**BCAT1, Branched-chain-amino-acid aminotransferase, Macaca fascicularis**

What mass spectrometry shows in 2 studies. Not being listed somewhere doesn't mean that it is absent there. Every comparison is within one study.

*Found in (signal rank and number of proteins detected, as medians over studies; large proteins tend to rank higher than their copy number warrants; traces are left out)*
spinal cord — #2000 of 5200 (1 study)
cerebral cortex — #2600 of 5300 (1 study)

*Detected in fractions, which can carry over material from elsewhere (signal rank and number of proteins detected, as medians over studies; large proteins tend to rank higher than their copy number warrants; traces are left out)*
cerebral cortex, synaptosomes — #1200 of 7900 (1 study)